Mus musculus Cd2bp2 CD2 antigen cytoplasmic tail-binding protein 2

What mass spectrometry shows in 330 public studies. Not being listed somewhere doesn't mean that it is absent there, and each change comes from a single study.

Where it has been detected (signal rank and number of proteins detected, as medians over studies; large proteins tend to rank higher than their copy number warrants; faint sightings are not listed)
- orthotopic ovarian tumor: no. 370 of 930 (1 study)
- spermatocytes: no. 1300 of 7000 (1 study)
- Th17 cells: no. 1300 of 6000 (1 study)
- mini-oocytes: no. 1300 of 6000 (1 study)
- femur: no. 1400 of 6200 (1 study)
- late 1-cell embryo: no. 1300 of 5200 (2 studies, 1200 to 1400)
- retinal progenitor cells: no. 1300 of 4700 (1 study)
- MII oocytes: no. 1400 of 5200 (2 studies, 1300 to 1500)
- pelvis: no. 1500 of 6100 (1 study)
- round spermatids: no. 1500 of 6100 (2 studies, 1500 to 1600)
- cortical cultures: no. 660 of 1100 (1 study)
- neural stem cells: no. 1600 of 6000 (2 studies, 1100 to 2100)
- forearm bone: no. 1600 of 6400 (1 study)
- BMA3.1A7 cells: no. 1500 of 5500 (1 study)
- pancreatic cancer cells: no. 1700 of 7100 (1 study)
- mammary tumor cells: no. 1100 of 2700 (1 study)
- forebrain excitatory neurons: no. 1500 of 4700 (1 study)
- neuroblastoma tumor: no. 2000 of 8200 (2 studies, 1800 to 2100)
- Hepa 1-6 cells: no. 1700 of 6100 (2 studies, 1600 to 1800)
- blastocyst: no. 1400 of 4400 (3 studies, 1300 to 2300)
- CD4+ T cells: no. 1800 of 7100 (7 studies, 1500 to 3100)
- activated B cells: no. 2000 of 7800 (2 studies, 1700 to 2200)
- CD8+ T cells: no. 1800 of 6500 (14 studies, middle half 1600 to 2300)
- full-grown oocytes: no. 1300 of 3200 (2 studies, 1100 to 1500)
- spermatogonia: no. 1800 of 5900 (2 studies, 1300 to 2300)
- late 2-cell embryo: no. 1700 of 5200 (2 studies)
- bone marrow pro/pre-B cells: no. 1500 of 4200 (1 study)
- morula: no. 1500 of 4300 (2 studies, 1500 to 1600)
- induced regulatory T cells: no. 1500 of 3800 (1 study)
- marginal zone B cells: no. 1700 of 4900 (1 study)
- splenic marginal zone B cells: no. 1700 of 4900 (1 study)
- inhibitory forebrain neurons: no. 1500 of 3800 (1 study)
- posterior presomitic mesoderm: no. 2100 of 7400 (1 study)
- leukemia stem cells: no. 1900 of 6100 (2 studies, 1800 to 2000)
- pancreatic epithelial cells: no. 1800 of 5400 (1 study)
- mast cells: no. 2000 of 6600 (1 study)
- somites: no. 2200 of 7500 (1 study)
- pre-B cells: no. 1400 of 3000 (2 studies, 1000 to 1700)
- J774A.1 cells: no. 2000 of 5900 (1 study)
- cardiac outflow tract: no. 2000 of 6200 (1 study)
- naive CD8+ T cells: no. 1800 of 4700 (2 studies, 1700 to 1800)
- anterior presomitic mesoderm: no. 2200 of 7500 (1 study)
- intestine: no. 2300 of 7800 (2 studies, 1700 to 2900)
- neural retina: no. 2100 of 6200 (2 studies, 1400 to 2700)
- IMG microglial cells: no. 2300 of 7700 (2 studies, 1900 to 2700)
- neocortex: no. 1900 of 5100 (1 study)
- cytotoxic T cells: no. 2200 of 6600 (5 studies, 2100 to 2500)
- Neuro-2a cells: no. 2300 of 7200 (2 studies, 2100 to 2600)
- splenic CD4+ T cells: no. 1100 of 1700 (1 study)
- naive CD4+ T cells: no. 1800 of 4200 (2 studies, 1300 to 2200)
- podocytes: no. 2400 of 7400 (1 study)
- olfactory bulb: no. 2000 of 5200 (2 studies, 1600 to 2500)
- cerebellum: no. 2300 of 6600 (5 studies, 1100 to 3900)
- pluripotent stem cells: no. 2400 of 7000 (1 study)
- dentate gyrus granule cell layer: no. 1800 of 3700 (1 study)
- B cells: no. 2300 of 6000 (3 studies, 1300 to 2700)
- retina: no. 2000 of 4500 (8 studies, middle half 1700 to 2000)
- thymus: no. 2600 of 7900 (2 studies, 2100 to 3200)
- T cells: no. 2300 of 6100 (3 studies, 2300 to 3300)
- MEF cells: no. 2100 of 5100 (1 study)
- immortalized macrophages: no. 1300 of 1900 (1 study)
- primary myoblasts: no. 2100 of 5000 (2 studies, 1500 to 2800)
- natural killer cells: no. 2000 of 4600 (2 studies, 2000 to 2100)
- skeletal muscle: no. 2400 of 6500 (3 studies, 1000 to 2500)
- activated CD4+ T cells: no. 2100 of 4600 (2 studies, 1200 to 3000)
- C2C12 myotubes: no. 2300 of 5400 (2 studies)
- embryonic stem cells: no. 2200 of 5000 (24 studies, middle half 1800 to 2800)
- oocytes: no. 1900 of 3700 (3 studies, 1900 to 2000)
- muscle stem cells: no. 2400 of 5900 (2 studies, 2400 to 2500)
- spleen B cells: no. 2500 of 5900 (2 studies, 2400 to 2600)
- colon epithelium (Mus musculus with Citrobacter rodentium): no. 2600 of 6300 (1 study)
- testis: no. 2800 of 7200 (5 studies, 2200 to 4000)
- embryo: no. 2400 of 5400 (2 studies, 2100 to 2700)
- microglia: no. 2600 of 6300 (7 studies, 350 to 4100)
- hepatocytes: no. 2400 of 5300 (2 studies, 1400 to 3300)
- RAW264.7 cells: no. 2400 of 5300 (3 studies, 1900 to 3000)
- γδT17 cells: no. 2600 of 6100 (1 study)
- NCU10K cells: no. 2000 of 3600 (1 study)
- ovary: no. 2900 of 7900 (1 study)
- intestinal crypts: no. 2100 of 4100 (1 study)
- small intestine: no. 2600 of 6000 (2 studies, 1600 to 3600)
- spleen T cells: no. 1900 of 3300 (1 study)
- astrocytes: no. 2800 of 6800 (2 studies, 2400 to 3200)
- hepatoma cells: no. 3100 of 8600 (1 study)
- spleen: no. 3100 of 8100 (7 studies, 2100 to 3600)
- hematopoietic progenitor cells: no. 2800 of 6600 (1 study)
- gastruloids: no. 2400 of 5000 (1 study)
- cultured microglia: no. 2900 of 7000 (1 study)
- intestinal epithelial cells: no. 3000 of 7300 (1 study)
- splenic red pulp macrophages: no. 2800 of 6400 (1 study)
- embryonic cerebral cortex: no. 2800 of 6200 (2 studies, 2400 to 3100)
- cortical neurons (Mus musculus with West Nile virus): no. 2500 of 4800 (1 study)
- lineage-negative bone marrow cells: no. 2300 of 4000 (1 study)
- head: no. 2700 of 5800 (1 study)
- immortalized bone marrow-derived macrophages: no. 2400 of 4400 (3 studies, 2100 to 2600)
- CGR8 cells: no. 2800 of 6000 (1 study)
- bone marrow-derived macrophages: no. 2900 of 6300 (6 studies, 1500 to 4400)
- MutuDC cells: no. 3000 of 6400 (1 study)
- NIH-3T3 cells: no. 2700 of 5300 (6 studies, 1700 to 3700)
- lymph node T cells: no. 3100 of 7000 (1 study)
- Y1 cells: no. 2200 of 3400 (1 study)
- blood progenitor cells: no. 3400 of 8300 (1 study)
- spinal cord macrophages: no. 3400 of 8400 (1 study)
- C2C12 cells: no. 3000 of 6100 (2 studies, 2600 to 3300)
- pancreatic islets: no. 3200 of 7200 (4 studies, 3000 to 4900)
- small cell lung cancer cells: no. 2900 of 5700 (1 study)
- glomeruli: no. 3800 of 9700 (1 study)
- AML cells: no. 2900 of 5600 (1 study)
- Th2 cells: no. 3300 of 7200 (2 studies, 3100 to 3500)
- bone marrow: no. 3400 of 7600 (2 studies, 3000 to 3800)
- kidney medullary cells: no. 2600 of 4200 (1 study)
- fibroblasts: no. 3100 of 6400 (2 studies, 2700 to 3500)
- kidney tubules: no. 3200 of 6600 (1 study)
- lung tumor: no. 2800 of 5000 (2 studies)
- embryonic fibroblasts: no. 3200 of 6700 (15 studies, middle half 2900 to 4100)
- cerebral cortex: no. 3300 of 7000 (5 studies, 1900 to 5700)
- mIMCD-3 cells: no. 2800 of 5100 (2 studies, 2600 to 3000)
- calvaria: no. 2700 of 4600 (1 study)
- embryo head: no. 3400 of 7400 (1 study)
- Paneth cells (Mus musculus with Salmonella enterica): no. 2700 of 4600 (1 study)
- dorsal root ganglion: no. 3800 of 8800 (2 studies, 3300 to 4300)
- large intestine: no. 3500 of 7300 (1 study)
- lung neutrophils: no. 2600 of 4200 (1 study)
- bEnd.3 cells: no. 3000 of 5300 (2 studies, 2700 to 3400)
- MIN6 cells: no. 3800 of 8300 (1 study)
- gonadal adipose tissue: no. 3300 of 6400 (1 study)
- spinal cord neural stem cells: no. 3100 of 5400 (1 study)
- glomerulus: no. 3300 of 6300 (3 studies, 2900 to 5600)
- midbrain: no. 3000 of 5100 (1 study)
- hippocampus: no. 3300 of 6300 (10 studies, middle half 2900 to 4000)
- paw skin: no. 3500 of 6900 (2 studies, 2800 to 4200)
- Ba/F3 cells: no. 3100 of 5300 (2 studies, 2900 to 3300)
- MH22a cells: no. 3400 of 6300 (1 study)
- striatum: no. 3100 of 5100 (1 study)
- preMegE bone marrow progenitors: no. 2800 of 4200 (1 study)
- lung: no. 3800 of 7900 (7 studies, 2500 to 4600)
- E0771 cells: no. 3300 of 6000 (1 study)
- spinal cord: no. 3200 of 5300 (2 studies, 2000 to 4300)
- B16-F10 cells: no. 3700 of 7400 (1 study)
- peritoneal macrophages: no. 3600 of 6800 (1 study)
- Paneth cells: no. 2900 of 4600 (1 study)
- colon epithelial cells: no. 3600 of 6800 (3 studies, 2800 to 4500)
- sciatic nerve: no. 3700 of 7100 (2 studies, 2500 to 4800)
- spinal cord stem cell cultures: no. 3900 of 7700 (1 study)
- brain endothelial cells: no. 3500 of 6400 (2 studies, 3000 to 4100)
- Hoxb8 progenitor cells: no. 3000 of 4800 (1 study)
- GT1-7 cells: no. 2800 of 4200 (1 study)
- cortical neurons: no. 3400 of 6000 (5 studies, 1800 to 4200)
- stomach: no. 3900 of 7700 (3 studies, 3000 to 4100)
- heart: no. 3100 of 4700 (4 studies, 2500 to 3500)
- cortical GFP-negative cells: no. 3100 of 4700 (1 study)
- colon: no. 4200 of 8800 (3 studies, 1200 to 4400)
- preCFU-E bone marrow progenitors: no. 3000 of 4400 (1 study)
- lung adenocarcinoma cells: no. 3400 of 5500 (1 study)
- iKras PDAC cells: no. 3300 of 5100 (1 study)
- activated splenocytes: no. 3200 of 5000 (1 study)
- kidney: no. 3800 of 6700 (8 studies, middle half 3200 to 4700)
- liver: no. 3800 of 6700 (18 studies, middle half 3300 to 4500)
- brain: no. 4000 of 7400 (9 studies, middle half 3400 to 4100)
- BV-2 cells: no. 4000 of 7100 (2 studies, 3900 to 4000)
- hypothalamus: no. 4000 of 6700 (2 studies)
- pancreatic cancer organoids: no. 3500 of 5100 (1 study)
- lung fibroblasts: no. 4200 of 7100 (1 study)
- subcutaneous white adipose tissue: no. 4200 of 7100 (2 studies, 3100 to 5300)
- bone marrow inflammatory monocytes: no. 4100 of 6700 (1 study)
- B16 cells: no. 3800 of 5600 (1 study)
- LLC cells: no. 3800 of 5500 (1 study)
- tenocytes: no. 4100 of 6200 (1 study)
- LM3 cells: no. 4000 of 5800 (1 study)
- thalamus: no. 5100 of 8800 (1 study)
- thoracic aorta: no. 4800 of 7900 (1 study)
- gonadal white adipocytes: no. 4900 of 7600 (1 study)
- primary neurons: no. 5500 of 9200 (1 study)

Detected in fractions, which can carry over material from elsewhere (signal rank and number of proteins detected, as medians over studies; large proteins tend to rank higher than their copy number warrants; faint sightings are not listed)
- embryonic stem cells, chromatin: no. 540 of 5400 (2 studies, 530 to 550)
- embryonic stem cells, nucleus: no. 750 of 6700 (1 study)
- C2C12 cells, nucleus: no. 850 of 5800 (1 study)
- pachytene/diplotene/diakinesis spermatocytes, chromatin: no. 510 of 2000 (1 study)
- brain, pericentric heterochromatin: no. 620 of 2800 (1 study)
- pluripotent stem cells, chromatin: no. 880 of 5600 (1 study)
- bone marrow, cytoplasm: no. 1200 of 7300 (1 study)
- brain endothelial cells, extracellular vesicles: no. 980 of 4900 (1 study)
- embryonic stem cells, nuclear extract: no. 970 of 3800 (1 study)
- mesothelial cells, membranes: no. 1100 of 3700 (1 study)
- mesothelial cells, cytosol: no. 1200 of 4200 (1 study)
- early differentiated embryonic stem cells, chromatin: no. 1200 of 4200 (1 study)
- stem cells, chromatin: no. 1200 of 4300 (1 study)

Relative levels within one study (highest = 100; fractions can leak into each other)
- microglia 100, cultured microglia 21, BV-2 cells 11
- small intestine 100, kidney 59, liver 53, bone marrow 51, down to lung 27
- dorsal root ganglion 100, paw skin 62, dorsal spinal cord 34, sciatic nerve 26

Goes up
- activated vs naive, in primary B cells from mouse lymph nodes: 2.4× (n=3)
- LPS and IL-4 (24 h) vs naive, in CD19+ B cells sorted from lymph nodes of adult C57BL/6 mice: 1.6× (n=3)
- anti-IgM (40 h) vs naive, in B cells purified from lymph nodes of adult C57BL/6 mice: 1.5× (n=3)
- LPS (48 h) vs untreated, wild type, in bone marrow-derived macrophages from mice: 4.8× (n=3)
- wild-type C. rodentium-attached cells (6 dpi) vs uninfected, in EpCAM+ colonic epithelial cells sorted from distal colon of C57BL/6 mice: 1.3× (n=3)
- CRM12 C. rodentium-attached cells (6 dpi) vs uninfected, in EpCAM+ colonic epithelial cells sorted from distal colon of C57BL/6 mice: 1.4× (n=3)
- epiblast-like cells (48 h differentiation) vs naive embryonic stem cells, both wild type, in epiblast-like cells differentiated for 48 h from mouse J1 embryonic stem cells vs naive mouse J1 embryonic stem cells cultured in 2i/LIF: 1.5× (n=3)
- LPS (6 h) vs untreated, in immortalized mouse macrophages (wild type): 8.1× (n=3)
- LPS (24 h) vs untreated, in immortalized mouse macrophages (wild type): 6.2× (n=3)
- wild-type Citrobacter rodentium infection vs uninfected, in intestinal epithelial cells isolated from the colon of mice: 1.5× (n=2)
- hepatocyte Tsc1 knockout with RagA GTP vs wild type, in livers of adult female mice after 24 h fasting: 1.5× (n=4)
- IL-4 vs untreated, in cultured primary mouse mast cells: 1.8× (n=4)
- IgE and IL-4 vs untreated, in cultured primary mouse mast cells: 1.7× (n=4)

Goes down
- 4 weeks vs 1 week of age, in brain of C57BL/6J mice: 1.6× (n=9)
- CHIR99021 only (PD0325901 withdrawn) for 1 day vs 2iL, in mouse E14Tg2a embryonic stem cells: 1.5× (n=3)
- CHIR99021 only (PD0325901 withdrawn) for 3 days vs 2iL, in mouse E14Tg2a embryonic stem cells: 1.9× (n=3)
- day 4 neutrophils vs day 0 progenitors, control cells, in neutrophils differentiated from mouse Hoxb8 cells for 4 days vs mouse Hoxb8 cell-derived progenitors, before differentiation: 1.6× (n=3)
- differentiated enterocyte-like state (Wnt inhibition with IWP-2) vs crypt-like state (Wnt stimulation with CHIR99021), in mini-gut organoids grown from mouse Lgr5+ intestinal stem cells in Matrigel: 2.9× (n=3)
- differentiated (Wnt inhibition, IWP-2) vs crypt-like (Wnt stimulation, CHIR99021), in mini-gut organoids grown in Matrigel from mouse Lgr5+ intestinal stem cells: 2.8× (n=3)
- zygotene vs leptotene spermatocytes, in sorted male germ cells from mouse testis: 1.7× (n=3)

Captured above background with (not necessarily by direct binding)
- mTurbo-RBM7 (10 min biotin) vs untagged cells (10 min biotin), in streptavidin pull-downs from mouse embryonic stem cells: quantified only in RBM7 10 min (n=3)
- biotin-labelled p300 proximity pull-down vs no-biotin control, in streptavidin pull-downs from mouse gastruloids expressing a p300 proximity-labelling fusion: 2.5× (n=3)

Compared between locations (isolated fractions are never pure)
- dentate gyrus granule cells vs CA pyramidal cells, in Mus musculus: 2.5× higher (n=2)
- dorsal spinal cord vs dorsal root ganglia, in Mus musculus: 2.9× lower (n=6)
- nucleus vs cytosol, in mouse neural stem cells: 1.6× lower (n=4)
- outer nuclear layer vs photoreceptor segments, in control mice, in Mus musculus: 3.6× higher (n=6)

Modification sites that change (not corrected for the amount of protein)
- S196 phosphorylation (Q9CWK3): JAK2 V617F vs wild-type JAK2, both untreated, in mouse Ba/F3 pro-B cells expressing JAK2: quantified only in V617F untreated (n=4)
- S196 phosphorylation (Q9CWK3): EPO vs untreated, wild-type JAK2, in mouse Ba/F3 pro-B cells expressing JAK2: quantified only in WT EPO (n=4)
- S49 phosphorylation (Q9CWK3): chronic insulin vs untreated, both insulin-stimulated, in mouse 3T3-L1 adipocytes differentiated in culture: 1.9× higher (n=4)
- S49 phosphorylation (Q9CWK3): 32 °C vs 37 °C, both in 350 mOsm/l medium, in quiescent primary lung fibroblasts from mice, grown to confluence in culture: 1.7× higher (n=2)